Gefitinib (48 h) versus untreated human A431 epidermoid carcinoma cells carrying control siRNA [1-252 of 1011]

A431 is a human epidermoid carcinoma cell line with amplified wild-type EGFR and is widely used as a model of EGFR signalling. Gefitinib is a small-molecule inhibitor of the EGFR tyrosine kinase that blocks downstream pathways such as MAPK/ERK. Here the cells were first transfected for 24 h with a non-targeting control siRNA; the medium was then replaced with fresh medium containing 2.5 µM gefitinib for 48 h, and the comparison group was harvested untreated.

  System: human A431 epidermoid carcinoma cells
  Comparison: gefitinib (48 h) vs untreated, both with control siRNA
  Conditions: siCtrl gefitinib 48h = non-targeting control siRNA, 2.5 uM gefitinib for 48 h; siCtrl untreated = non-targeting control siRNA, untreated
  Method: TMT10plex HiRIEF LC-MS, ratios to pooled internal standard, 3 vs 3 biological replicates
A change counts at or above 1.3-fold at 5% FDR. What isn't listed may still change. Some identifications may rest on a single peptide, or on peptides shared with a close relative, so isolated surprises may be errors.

Of 9517 proteins compared, 479 were higher and 532 lower in “siCtrl gefitinib 48h” than in “siCtrl untreated”.

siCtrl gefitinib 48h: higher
VTCN1 (V-set domain-containing T-cell activation inhibitor 1) [Q7Z7D3]: 4.7x, 3/3 agree; TMPRSS3 (Transmembrane protease serine 3) [P57727]: 4.6x, 3/3 agree; ALPG (Alkaline phosphatase, germ cell type) [P10696]: 3.8x, 3/3 agree; BCAS1 (breast carcinoma amplified sequence 1) [ENSP00000360490.2]: 3.7x, 3/3 agree; CDKN1B (Cyclin-dependent kinase inhibitor 1B) [P46527]: 3.7x, 3/3 agree; STEAP4 (STEAP4 metalloreductase) [ENSP00000394399.1]: 2.9x, 3/3 agree; SNCA (synuclein alpha) [ENSP00000479604.1]: 2.7x, 3/3 agree; ABCA3 (ATP binding cassette subfamily A member 3) [ENSP00000371818.3]: 2.7x, 3/3 agree; ACOT1 (Acyl-coenzyme A thioesterase 1) [Q86TX2]: 2.6x, 3/3 agree; NYNRIN (Protein NYNRIN) [Q9P2P1]: 2.6x, 3/3 agree.
SLC9A9 (Sodium/hydrogen exchanger 9) [Q8IVB4]: 2.6x, 3/3 agree; PSG5 (pregnancy specific beta-1-glycoprotein 5) [ENSP00000385250.1]: 2.5x, 3/3 agree; SUSD2 (Sushi domain-containing protein 2) [Q9UGT4]: 2.4x, 3/3 agree; CTSS (cathepsin S) [ENSP00000475812.1]: 2.4x, 3/3 agree; METTL7A (methyltransferase like 7A) [ENSP00000450239.1]: 2.3x, 3/3 agree; CORO6 (coronin 6) [ENSP00000463723.1]: 2.2x, 3/3 agree; CLIC3 (Chloride intracellular channel protein 3) [O95833]: 2.2x, 3/3 agree; ALPP (Alkaline phosphatase, placental type) [P05187]: 2.2x, 3/3 agree; FLVCR2 (feline leukemia virus subgroup C cellular receptor family member 2) [ENSP00000452453.1]: 2.2x, 3/3 agree; RARRES1 (Retinoic acid receptor responder protein 1) [P49788]: 2.1x, 3/3 agree.
EPB41L1 (Band 4.1-like protein 1) [Q9H4G0]: 2.1x, 3/3 agree; PSG8 (Pregnancy-specific beta-1-glycoprotein 8) [Q9UQ74]: 2x, 3/3 agree; GPNMB (Transmembrane glycoprotein NMB) [Q14956]: 2x, 3/3 agree; MUC4 (mucin 4, cell surface associated) [ENSP00000481623.1]: 2x, 3/3 agree; SERPING1 (Plasma protease C1 inhibitor) [P05155]: 2x, 3/3 agree; FAAH2 (Fatty-acid amide hydrolase 2) [Q6GMR7]: 2x, 3/3 agree; S100P (Protein S100-P) [P25815]: 2x, 3/3 agree; RBMS3 (RNA-binding motif, single-stranded-interacting protein 3) [Q6XE24]: 2x, 3/3 agree; CLDN3 (Claudin-3) [O15551]: 2x, 3/3 agree; FAM198B (family with sequence similarity 198 member B) [ENSP00000466811.1]: 2x, 3/3 agree.
ABTB1 (Ankyrin repeat and BTB/POZ domain-containing protein 1) [Q969K4]: 2x, 3/3 agree; TLR3 (Toll-like receptor 3) [O15455]: 1.9x, 3/3 agree; ANXA9 (Annexin A9) [O76027]: 1.9x, 3/3 agree; CAPS (Calcyphosin) [Q13938]: 1.9x, 3/3 agree; TSPAN31 (tetraspanin 31) [ENSP00000448209.1]: 1.9x, 3/3 agree; PDZK1IP1 (PDZK1-interacting protein 1) [Q13113]: 1.9x, 3/3 agree; ACSF2 (acyl-CoA synthetase family member 2) [ENSP00000425964.1]: 1.9x, 3/3 agree; TRANK1 (TPR and ankyrin repeat-containing protein 1) [O15050]: 1.9x, 3/3 agree; TMC4 (transmembrane channel like 4) [ENSP00000479458.1]: 1.9x, 3/3 agree; CLEC2B (C-type lectin domain family 2 member B) [Q92478]: 1.9x, 3/3 agree.
TSPAN9 (Tetraspanin-9) [O75954]: 1.9x, 3/3 agree; TGFB2 (Transforming growth factor beta-2 proprotein) [P61812]: 1.9x, 3/3 agree; MAP2 (Microtubule-associated protein 2) [P11137]: 1.8x, 3/3 agree; PROC (Vitamin K-dependent protein C) [P04070]: 1.8x, 3/3 agree; TSC22D3 (TSC22 domain family protein 3) [Q99576]: 1.8x, 3/3 agree; PDCD4 (Programmed cell death protein 4) [Q53EL6]: 1.8x, 3/3 agree; SDCBP2 (Syntenin-2) [Q9H190]: 1.8x, 3/3 agree; IGFBP3 (insulin like growth factor binding protein 3) [ENSP00000370476.4]: 1.8x, 3/3 agree; FAXDC2 (Fatty acid hydroxylase domain-containing protein 2) [Q96IV6]: 1.8x, 3/3 agree; FAM53B (Protein FAM53B) [Q14153]: 1.8x, 3/3 agree.
STRA6 (stimulated by retinoic acid 6) [ENSP00000461799.1]: 1.8x, 3/3 agree; CIB1 (Calcium and integrin-binding protein 1) [Q99828]: 1.8x, 3/3 agree; TMEM51 (Transmembrane protein 51) [Q9NW97]: 1.8x, 3/3 agree; ALDH3B1 (Aldehyde dehydrogenase family 3 member B1) [P43353]: 1.8x, 3/3 agree; NMES1 (Normal mucosa of esophagus-specific gene 1 protein) [Q9C002]: 1.8x, 3/3 agree; MUC20 (mucin 20, cell surface associated) [ENSP00000487209.1]: 1.8x, 3/3 agree; FABP6 (Gastrotropin) [P51161]: 1.8x, 3/3 agree; SERPINA6 (Corticosteroid-binding globulin) [P08185]: 1.8x, 3/3 agree; SPTLC3 (Serine palmitoyltransferase 3) [Q9NUV7]: 1.8x, 3/3 agree; MUC16 (Mucin-16) [Q8WXI7]: 1.7x, 3/3 agree.
DHX58 (ATP-dependent RNA helicase DHX58) [Q96C10]: 1.7x, 3/3 agree; SLC2A12 (Solute carrier family 2, facilitated glucose transporter member 12) [Q8TD20]: 1.7x, 3/3 agree; IFIT2 (Interferon-induced protein with tetratricopeptide repeats 2) [P09913]: 1.7x, 3/3 agree; STARD5 (StAR-related lipid transfer protein 5) [Q9NSY2]: 1.7x, 3/3 agree; PRR15L (Proline-rich protein 15-like protein) [Q9BU68]: 1.7x, 3/3 agree; TSPAN2 (tetraspanin 2) [ENSP00000415256.1]: 1.7x, 3/3 agree; BCL3 (B-cell lymphoma 3 protein) [P20749]: 1.7x, 3/3 agree; RBMS3 (RNA binding motif single stranded interacting protein 3) [ENSP00000391934.1]: 1.7x, 3/3 agree; UBA7 (Ubiquitin-like modifier-activating enzyme 7) [P41226]: 1.7x, 3/3 agree; AKAP5 (A-kinase anchor protein 5) [P24588]: 1.7x, 3/3 agree.
MTUS1 (Microtubule-associated tumor suppressor 1) [Q9ULD2]: 1.7x, 3/3 agree; HMGCL (Hydroxymethylglutaryl-CoA lyase, mitochondrial) [P35914]: 1.7x, 3/3 agree; PDE5A (phosphodiesterase 5A) [ENSP00000377957.1]: 1.7x, 3/3 agree; PBXIP1 (Pre-B-cell leukemia transcription factor-interacting protein 1) [Q96AQ6]: 1.7x, 3/3 agree; FRK (Tyrosine-protein kinase FRK) [P42685]: 1.7x, 3/3 agree; VSIR (V-type immunoglobulin domain-containing suppressor of T-cell activation) [Q9H7M9]: 1.7x, 3/3 agree; ENC1 (Ectoderm-neural cortex protein 1) [O14682]: 1.7x, 3/3 agree; ARSA (Arylsulfatase A) [P15289]: 1.7x, 3/3 agree; MUC1 (mucin 1, cell surface associated) [ENSP00000479471.1]: 1.7x, 3/3 agree; JDP2 (Jun dimerization protein 2) [ENSP00000452769.1]: 1.7x, 3/3 agree.
CD9 (CD9 molecule) [ENSP00000371955.2]: 1.7x, 3/3 agree; NTN4 (Netrin-4) [Q9HB63]: 1.6x, 3/3 agree; RHBDL2 (Rhomboid-related protein 2) [Q9NX52]: 1.6x, 3/3 agree; TAPBPL (Tapasin-related protein) [Q9BX59]: 1.6x, 3/3 agree; FAM171B (Protein FAM171B) [Q6P995]: 1.6x, 3/3 agree; PPT1 (palmitoyl-protein thioesterase 1) [ENSP00000394863.4]: 1.6x, 3/3 agree; CTSB (Cathepsin B) [P07858]: 1.6x, 3/3 agree; IRF9 (Interferon regulatory factor 9) [Q00978]: 1.6x, 3/3 agree; KRAS (GTPase KRas) [P01116]: 1.6x, 3/3 agree; GBP2 (Guanylate-binding protein 2) [P32456]: 1.6x, 3/3 agree.
CRIP2 (Cysteine-rich protein 2) [P52943]: 1.6x, 3/3 agree; STAT5A (signal transducer and activator of transcription 5A) [ENSP00000465437.1]: 1.6x, 3/3 agree; MAN2B2 (mannosidase alpha class 2B member 2) [ENSP00000426273.1]: 1.6x, 3/3 agree; CTBS (Di-N-acetylchitobiase) [Q01459]: 1.6x, 3/3 agree; NEDD9 (Enhancer of filamentation 1) [Q14511]: 1.6x, 3/3 agree; DCTN5 (dynactin subunit 5) [ENSP00000457585.1]: 1.6x, 3/3 agree; AHNAK2 (Protein AHNAK2) [Q8IVF2]: 1.6x, 3/3 agree; TLR6 (Toll-like receptor 6) [Q9Y2C9]: 1.6x, 3/3 agree; ACP5 (Tartrate-resistant acid phosphatase type 5) [P13686]: 1.6x, 3/3 agree; PLEKHA6 (pleckstrin homology domain containing A6) [ENSP00000490182.1]: 1.6x, 3/3 agree.
DBP (D-box binding PAR bZIP transcription factor) [ENSP00000469426.1]: 1.6x, 3/3 agree; FRAS1 (Extracellular matrix organizing protein FRAS1) [Q86XX4]: 1.6x, 3/3 agree; SLFN5 (Schlafen family member 5) [Q08AF3]: 1.6x, 3/3 agree; CLDN1 (Claudin-1) [O95832]: 1.6x, 3/3 agree; CASP1 (caspase 1) [ENSP00000434259.1]: 1.6x, 3/3 agree; PLXNA3 (Plexin-A3) [P51805]: 1.6x, 3/3 agree; ATL1 (Atlastin-1) [Q8WXF7]: 1.6x, 3/3 agree; IDUA (Alpha-L-iduronidase) [P35475]: 1.6x, 3/3 agree; TMEM129 (E3 ubiquitin-protein ligase TM129) [A0AVI4]: 1.6x, 3/3 agree; TAS2R31 (taste 2 receptor member 31) [ENSP00000487885.1]: 1.6x, 3/3 agree.
MKRN2OS (MKRN2 opposite strand) [ENSP00000456723.1]: 1.6x, 3/3 agree; TRIM2 (Tripartite motif-containing protein 2) [Q9C040]: 1.6x, 3/3 agree; SYTL1 (Synaptotagmin-like protein 1) [Q8IYJ3]: 1.6x, 3/3 agree; PSAP (Prosaposin) [P07602]: 1.6x, 3/3 agree; IKZF2 (IKAROS family zinc finger 2) [ENSP00000410447.2]: 1.6x, 3/3 agree; RNASET2 (ribonuclease T2) [ENSP00000424947.1]: 1.6x, 3/3 agree; GULP1 (PTB domain-containing engulfment adapter protein 1) [Q9UBP9]: 1.6x, 3/3 agree; GM2A (Ganglioside GM2 activator) [P17900]: 1.6x, 3/3 agree; IFIT1 (Antiviral innate immune response effector IFIT1) [P09914]: 1.6x, 3/3 agree; ENSP00000481152.1: 1.6x, 3/3 agree.
ULK1 (Serine/threonine-protein kinase ULK1) [O75385]: 1.5x, 3/3 agree; IFT70B (Intraflagellar transport protein 70B) [Q8N4P2]: 1.5x, 3/3 agree; GBA1 (Lysosomal acid glucosylceramidase) [P04062]: 1.5x, 3/3 agree; BPGM (Bisphosphoglycerate mutase) [P07738]: 1.5x, 3/3 agree; LHFPL2 (LHFPL tetraspan subfamily member 2 protein) [Q6ZUX7]: 1.5x, 3/3 agree; CERCAM (Inactive glycosyltransferase 25 family member 3) [Q5T4B2]: 1.5x, 3/3 agree.

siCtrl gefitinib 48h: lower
FOSL1 (Fos-related antigen 1) [P15407]: 3.2x, 3/3 agree; ACADL (Long-chain specific acyl-CoA dehydrogenase, mitochondrial) [P28330]: 3.2x, 3/3 agree; GPC4 (Glypican-4) [O75487]: 3.1x, 3/3 agree; DUSP4 (Dual specificity protein phosphatase 4) [Q13115]: 2.6x, 3/3 agree; PCLAF (PCNA clamp associated factor) [ENSP00000452975.1]: 2.6x, 3/3 agree; FKBP10 (Peptidyl-prolyl cis-trans isomerase FKBP10) [Q96AY3]: 2.4x, 3/3 agree; THBD (Thrombomodulin) [P07204]: 2.4x, 3/3 agree; RAD54L (DNA repair and recombination protein RAD54-like) [Q92698]: 2.4x, 3/3 agree; E2F7 (Transcription factor E2F7) [Q96AV8]: 2.3x, 3/3 agree; NETO2 (Neuropilin and tolloid-like protein 2) [Q8NC67]: 2.3x, 3/3 agree; UBE2C (Ubiquitin-conjugating enzyme E2 C) [O00762]: 2.3x, 3/3 agree; RFTN1 (raftlin, lipid raft linker 1) [ENSP00000403997.1]: 2.2x, 3/3 agree; CDC20 (Cell division cycle protein 20 homolog) [Q12834]: 2.2x, 3/3 agree; ADAM19 (ADAM metallopeptidase domain 19) [ENSP00000428376.1]: 2.2x, 3/3 agree; MYC (Myc proto-oncogene protein) [P01106]: 2.2x, 3/3 agree; KCTD12 (BTB/POZ domain-containing protein KCTD12) [Q96CX2]: 2.2x, 3/3 agree; CDC6 (Cell division control protein 6 homolog) [Q99741]: 2.2x, 3/3 agree; GTSE1 (G2 and S phase-expressed protein 1) [Q9NYZ3]: 2.1x, 3/3 agree; VIM (Vimentin) [P08670]: 2.1x, 3/3 agree; TK1 (Thymidine kinase, cytosolic) [P04183]: 2.1x, 3/3 agree; CDCA7 (Cell division cycle-associated protein 7) [Q9BWT1]: 2.1x, 3/3 agree; USP37 (Ubiquitin carboxyl-terminal hydrolase 37) [Q86T82]: 2.1x, 3/3 agree; PRR11 (Proline-rich protein 11) [Q96HE9]: 2.1x, 3/3 agree; TIMM17A (Mitochondrial import inner membrane translocase subunit Tim17-A) [Q99595]: 2.1x, 3/3 agree; EPHA2 (Ephrin type-A receptor 2) [P29317]: 2.1x, 3/3 agree; TFAP4 (Transcription factor AP-4) [Q01664]: 2.1x, 3/3 agree; EGR1 (Early growth response protein 1) [P18146]: 2.1x, 3/3 agree; FBN1 (Fibrillin-1) [P35555]: 2x, 3/3 agree.
MCM10 (minichromosome maintenance 10 replication initiation factor) [ENSP00000367966.1]: 2x, 3/3 agree; FOXM1 (Forkhead box protein M1) [Q08050]: 2x, 3/3 agree; APEX2 (DNA-(apurinic or apyrimidinic site) endonuclease 2) [Q9UBZ4]: 2x, 3/3 agree; WDR76 (WD repeat-containing protein 76) [Q9H967]: 2x, 3/3 agree; UBE2T (ubiquitin conjugating enzyme E2 T) [ENSP00000356243.4]: 2x, 3/3 agree; PHLDA2 (Pleckstrin homology-like domain family A member 2) [Q53GA4]: 2x, 3/3 agree; ATAD2 (ATPase family AAA domain-containing protein 2) [Q6PL18]: 2x, 3/3 agree; TIPIN (TIMELESS-interacting protein) [Q9BVW5]: 2x, 3/3 agree; CCNB1 (G2/mitotic-specific cyclin-B1) [P14635]: 2x, 3/3 agree; CKAP2 (Cytoskeleton-associated protein 2) [Q8WWK9]: 2x, 3/3 agree; GMNN (geminin, DNA replication inhibitor) [ENSP00000367293.2]: 2x, 3/3 agree; CLSPN (Claspin) [Q9HAW4]: 1.9x, 3/3 agree; SKA1 (SKA complex subunit 1) [Q96BD8]: 1.9x, 3/3 agree; SLC38A5 (Sodium-coupled neutral amino acid transporter 5) [Q8WUX1]: 1.9x, 3/3 agree; ANLN (Anillin) [Q9NQW6]: 1.9x, 3/3 agree; GAS8 (growth arrest specific 8) [ENSP00000482877.1]: 1.9x, 3/3 agree; C4orf46 (Renal cancer differentiation gene 1 protein) [Q504U0]: 1.9x, 3/3 agree; ESCO2 (N-acetyltransferase ESCO2) [Q56NI9]: 1.9x, 3/3 agree; IL1A (Interleukin-1 alpha) [P01583]: 1.9x, 3/3 agree; MAN1A1 (Mannosyl-oligosaccharide 1,2-alpha-mannosidase IA) [P33908]: 1.9x, 3/3 agree; BRME1 (Break repair meiotic recombinase recruitment factor 1) [Q0VDD7]: 1.9x, 3/3 agree; AURKB (Aurora kinase B) [Q96GD4]: 1.9x, 3/3 agree; ODC1 (Ornithine decarboxylase) [P11926]: 1.9x, 3/3 agree; SHCBP1 (SHC SH2 domain-binding protein 1) [Q8NEM2]: 1.9x, 3/3 agree; CAPRIN2 (Caprin-2) [Q6IMN6]: 1.8x, 3/3 agree; CAMK2N1 (Calcium/calmodulin-dependent protein kinase II inhibitor 1) [Q7Z7J9]: 1.8x, 3/3 agree; E2F8 (Transcription factor E2F8) [A0AVK6]: 1.8x, 3/3 agree; SLC7A11 (Cystine/glutamate transporter) [Q9UPY5]: 1.8x, 3/3 agree.
CDCA3 (Cell division cycle-associated protein 3) [Q99618]: 1.8x, 3/3 agree; ECT2 (Protein ECT2) [Q9H8V3]: 1.8x, 3/3 agree; RRM2 (Ribonucleoside-diphosphate reductase subunit M2) [P31350]: 1.8x, 3/3 agree; TYMS (Thymidylate synthase) [P04818]: 1.8x, 3/3 agree; BIRC5 (Baculoviral IAP repeat-containing protein 5) [O15392]: 1.8x, 3/3 agree; NR2F1 (COUP transcription factor 1) [P10589]: 1.8x, 3/3 agree; UHRF1 (E3 ubiquitin-protein ligase UHRF1) [Q96T88]: 1.8x, 3/3 agree; DTL (denticleless E3 ubiquitin protein ligase homolog) [ENSP00000443870.1]: 1.8x, 3/3 agree; OIP5 (Protein Mis18-beta) [O43482]: 1.8x, 3/3 agree; ANTKMT (Adenine nucleotide translocase lysine N-methyltransferase) [Q9BQD7]: 1.8x, 3/3 agree; SIX1 (SIX homeobox 1) [ENSP00000247182.5]: 1.8x, 3/3 agree; IFRD2 (Interferon-related developmental regulator 2) [Q12894]: 1.8x, 3/3 agree; EEF1A1 (Elongation factor 1-alpha 1) [P68104]: 1.8x, 3/3 agree; NET1 (Neuroepithelial cell-transforming gene 1 protein) [Q7Z628]: 1.8x, 3/3 agree; RAD51AP1 (RAD51-associated protein 1) [Q96B01]: 1.8x, 3/3 agree; C3orf67 (chromosome 3 open reading frame 67) [ENSP00000417271.1]: 1.8x, 3/3 agree; SUV39H1 (Histone-lysine N-methyltransferase SUV39H1) [O43463]: 1.8x, 3/3 agree; UBE2S (Ubiquitin-conjugating enzyme E2 S) [Q16763]: 1.8x, 3/3 agree; KIF20B (Kinesin-like protein KIF20B) [Q96Q89]: 1.8x, 3/3 agree; LRRC58 (Leucine-rich repeat-containing protein 58) [Q96CX6]: 1.8x, 3/3 agree; DEPDC1 (DEP domain-containing protein 1A) [Q5TB30]: 1.8x, 3/3 agree; BNIP3 (BCL2 interacting protein 3) [ENSP00000446145.2]: 1.8x, 3/3 agree; EIF4G1 (Eukaryotic translation initiation factor 4 gamma 1) [Q04637]: 1.8x, 3/3 agree; ESRRB (Steroid hormone receptor ERR2) [O95718]: 1.8x, 3/3 agree; PTTG1 (Securin) [O95997]: 1.8x, 3/3 agree; PABPC1 (poly(A) binding protein cytoplasmic 1) [ENSP00000427914.1]: 1.7x, 3/3 agree; RAD54B (DNA repair and recombination protein RAD54B) [Q9Y620]: 1.7x, 3/3 agree; ID1 (DNA-binding protein inhibitor ID-1) [P41134]: 1.7x, 3/3 agree.
PODN (Podocan) [Q7Z5L7]: 1.7x, 3/3 agree; LTBP4 (Latent-transforming growth factor beta-binding protein 4) [Q8N2S1]: 1.7x, 3/3 agree; FANCE (Fanconi anemia group E protein) [Q9HB96]: 1.7x, 3/3 agree; FAM83D (Protein FAM83D) [Q9H4H8]: 1.7x, 3/3 agree; AUNIP (Aurora kinase A- and ninein-interacting protein) [Q9H7T9]: 1.7x, 3/3 agree; SLBP (Histone RNA hairpin-binding protein) [Q14493]: 1.7x, 3/3 agree; CDC7 (Cell division cycle 7-related protein kinase) [O00311]: 1.7x, 3/3 agree; HELLS (Lymphoid-specific helicase) [Q9NRZ9]: 1.7x, 3/3 agree; SHQ1 (Protein SHQ1 homolog) [Q6PI26]: 1.7x, 3/3 agree; BUB1 (Mitotic checkpoint serine/threonine-protein kinase BUB1) [O43683]: 1.7x, 3/3 agree; TOX2 (TOX high mobility group box family member 2) [Q96NM4]: 1.7x, 3/3 agree; MRFAP1L2 (MORF4 family associated protein 1 like 2) [B2RBV5]: 1.7x, 3/3 agree; KIF11 (Kinesin-like protein KIF11) [P52732]: 1.7x, 3/3 agree; VDR (vitamin D receptor) [ENSP00000229022.3]: 1.7x, 3/3 agree; HMMR (Hyaluronan mediated motility receptor) [O75330]: 1.7x, 3/3 agree; PTPRC (protein tyrosine phosphatase, receptor type C) [ENSP00000433536.2]: 1.7x, 3/3 agree; DNA2 (DNA replication ATP-dependent helicase/nuclease DNA2) [P51530]: 1.7x, 3/3 agree; TPX2 (Targeting protein for Xklp2) [Q9ULW0]: 1.7x, 3/3 agree; DCAF15 (DDB1- and CUL4-associated factor 15) [Q66K64]: 1.7x, 3/3 agree; SKA3 (Spindle and kinetochore-associated protein 3) [Q8IX90]: 1.7x, 3/3 agree; LY6K (Lymphocyte antigen 6K) [Q17RY6]: 1.7x, 3/3 agree; FAM111B (Serine protease FAM111B) [Q6SJ93]: 1.7x, 3/3 agree; ORC6 (Origin recognition complex subunit 6) [Q9Y5N6]: 1.7x, 3/3 agree; KIF2C (Kinesin-like protein KIF2C) [Q99661]: 1.7x, 3/3 agree; ASPM (Abnormal spindle-like microcephaly-associated protein) [Q8IZT6]: 1.7x, 3/3 agree; SLC20A1 (Sodium-dependent phosphate transporter 1) [Q8WUM9]: 1.7x, 3/3 agree; RMI1 (RecQ-mediated genome instability protein 1) [Q9H9A7]: 1.7x, 3/3 agree; E2F2 (Transcription factor E2F2) [Q14209]: 1.7x, 3/3 agree.
BUB1B (Mitotic checkpoint serine/threonine-protein kinase BUB1 beta) [O60566]: 1.7x, 3/3 agree; IVNS1ABP (Influenza virus NS1A-binding protein) [Q9Y6Y0]: 1.7x, 3/3 agree; CHEK1 (Serine/threonine-protein kinase Chk1) [O14757]: 1.7x, 3/3 agree; SLC6A8 (Sodium- and chloride-dependent creatine transporter 1) [P48029]: 1.7x, 3/3 agree; FANCM (Fanconi anemia group M protein) [Q8IYD8]: 1.7x, 3/3 agree; P3H3 (Prolyl 3-hydroxylase 3) [Q8IVL6]: 1.6x, 3/3 agree; AFAP1L1 (Actin filament-associated protein 1-like 1) [Q8TED9]: 1.6x, 3/3 agree; RRN3 (RNA polymerase I-specific transcription initiation factor RRN3) [Q9NYV6]: 1.6x, 3/3 agree; ARID3B (AT-rich interactive domain-containing protein 3B) [Q8IVW6]: 1.6x, 3/3 agree; CENPF (Centromere protein F) [P49454]: 1.6x, 3/3 agree; PRC1 (Protein regulator of cytokinesis 1) [O43663]: 1.6x, 3/3 agree; RNF138 (E3 ubiquitin-protein ligase RNF138) [Q8WVD3]: 1.6x, 3/3 agree; NCAPD3 (Condensin-2 complex subunit D3) [P42695]: 1.6x, 3/3 agree; PTGS1 (prostaglandin-endoperoxide synthase 1) [ENSP00000494717.1]: 1.6x, 3/3 agree.

Several proteins made from immediate-early, ERK-driven genes fall with gefitinib, including FOSL1, DUSP4, MYC and EGR1, while the CDK inhibitor p27 (CDKN1B) rises. Proliferation machinery such as CDC20, CDC6, MCM10, UBE2C, TK1 and E2F7 is also lower, consistent with cell-cycle arrest. The untreated cells were collected when treatment began, so the 48 h difference also includes extra time in culture and a change of medium.